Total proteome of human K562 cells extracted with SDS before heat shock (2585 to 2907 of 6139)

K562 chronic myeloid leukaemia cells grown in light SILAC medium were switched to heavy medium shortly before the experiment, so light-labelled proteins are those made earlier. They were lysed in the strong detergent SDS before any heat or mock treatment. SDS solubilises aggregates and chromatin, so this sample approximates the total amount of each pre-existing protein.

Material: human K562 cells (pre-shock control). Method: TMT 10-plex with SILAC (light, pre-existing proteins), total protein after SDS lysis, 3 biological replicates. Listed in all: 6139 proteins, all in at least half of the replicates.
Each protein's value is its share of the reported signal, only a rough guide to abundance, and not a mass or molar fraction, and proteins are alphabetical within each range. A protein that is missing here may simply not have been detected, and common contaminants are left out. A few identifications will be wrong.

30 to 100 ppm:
* Nucleobindin 2, isoform CRA_b (A0A087WSV8)
* AAAS
* AAMP
* AARSD1
* ABCC1
* ACBD3
* ACTR8
* ACYP1
* ADPRS
* AFG2B
* AK4
* AKAP17A
* ANKFY1
* AP2A2
* APOBR
* ARFGAP3
* ARHGEF7
* ARRB1
* ASF1A
* ASPH
* ATG7
* ATL2
* ATP5MG
* ATP6V1D
* AURKA
* BIRC2
* BRAP
* BTF3L4
* C4B_2
* CALM1
* CCDC51
* CCDC71L
* CCDC93
* CCNB2
* CCNT1
* CD2BP2
* CD47
* CDAN1
* CDYL
* CENPC
* CENPH
* CEP135
* CEP85
* CLCN3
* CNOT4
* COPS7B
* COX5B
* COX6C
* CSTB
* CSTF2
* CTSA
* CTSZ
* CTU2
* CWF19L2
* CYP20A1
* DBR1
* DDT
* DEF6
* DENND4C
* DENR
* DHRS11
* DIMT1
* DNAJB12
* DOHH
* DR1
* DRAP1
* DSG2
* DSP
* E9PCH4
* EFL1
* ELP6
* EMC2
* EMC7
* EML2
* EPHX1
* EPHX2
* EPN1
* ERO1A
* ESS2
* EXOC6
* FABP5
* FAM76A
* FAM98A
* FARS2
* FDX1
* FN1
* FN3KRP
* FOXRED1
* FRYL
* FXR2
* FYTTD1
* GALM
* GBE1
* GCC1
* GGPS1
* GLG1
* GLS
* GMDS
* GMPR2
* GNAQ
* GNB1
* HACL1
* HAX1
* HDGFRP3
* HDHD5
* HEATR5B
* HIP1
* HIP1R
* HOXB9
* HSDL1
* IDH3G
* IMP4
* INTS11
* INTS12
* INTS4
* INTS7
* IRF2BP2
* KATNA1
* KATNB1
* KEAP1
* KHDC4
* KIAA1033
* KIF20A
* KIF7
* KNOP1
* KTI12
* LEMD2
* LEMD3
* LEO1
* LLPH
* LRCH3
* LRRFIP2
* LSM12
* LSM6
* MAGEC1
* MAGT1
* MAN2B1
* MAP3K7
* MAP4K4
* MAP7D1
* MAPKAPK2
* MAPKAPK3
* MARCKSL1
* MCU
* MED23
* MEMO1
* MIOS
* MIS18A
* MMS19
* MPHOSPH8
* MRPL22
* MRPL47
* MRPS31
* MRPS6
* MTCL2
* MTX1
* NACC1
* NAE1
* NAXE
* NCAPD3
* NCBP3
* NCOR1
* NCOR2
* NDUFA2
* NDUFV3
* NELFCD
* NF2
* NIPSNAP2
* NKTR
* NMNAT1
* NMT2
* NOSTRIN
* NPC2
* NR2F2
* NSD2
* NSD3
* NSUN6
* NT5C2
* NT5DC2
* NTMT1
* NUDT4
* ODR4
* OGFR
* ORC5
* OS9
* OSGEP
* OTULIN
* PABPN1
* PARVB
* PCID2
* PCNP
* PDCD2
* PDCL3
* PDRG1
* PEPD
* PFKFB2
* PIK3CB
* PLEKHA5
* PLEKHF2
* PMVK
* PNKP
* POLA2
* POLB
* POLR2H
* POLR3F
* POMP
* PPHLN1
* PPP1CB
* PPP1R8
* PPP2R5E
* PPP4R3B
* PPT1
* PRDX4
* PRKCD
* PRKCI
* PRKRA
* PSPH
* PTBP3
* PTK2B
* PTRH2
* PUS7L
* RAB11FIP1
* RAB13
* RAB21
* RAB5A
* RAC1
* RAD23A
* RALA
* RBM4
* REEP6
* RHOT2
* RNF2
* RNGTT
* RPAP1
* RPS6KB1
* RPUSD2
* RSRC2
* RSU1
* RTCA
* RTFDC1
* RTN3
* RWDD1
* SAAL1
* SATB2
* SCAMP1
* SEC24B
* SEH1L
* SETDB1
* SF3B4
* SFSWAP
* SGF29
* SKIC8
* SLC16A1
* SLC25A20
* SLC25A21
* SLC2A3
* SLC38A1
* SLC38A5
* SLC39A7
* SLC43A3
* SLX9
* SMAD5
* SMAP1
* SNIP1
* SNX3
* SPC24
* SPECC1
* SPR
* SREK1IP1
* SRPK2
* SSSCA1
* STAM2
* STAMBP
* STEEP1
* STK24
* STT3B
* STX12
* STX7
* SUCLG1
* SUMO2
* SUZ12
* SWAP70
* TBC1D13
* TCAF1
* TERF2
* TGS1
* TIMM21
* TIMMDC1
* TLE3
* TLK1
* TM9SF2
* TMEM126A
* TMEM14C
* TMEM33
* TMX2
* TMX3
* TOMM20
* TP53BP2
* TPMT
* TRAPPC11
* TSPO
* TUBG1
* TWF1
* TYW3
* UBE2S
* UBE2T
* UBE2V2
* UBXN4
* UQCRQ
* USP3
* VAMP8
* VPS39
* WASHC2A
* WDCP
* WDR26
* WDR6
* WDR62
* WDR91
* ZC3H4
* ZC3H7B
* ZFC3H1
* ZNF281
* ZNF592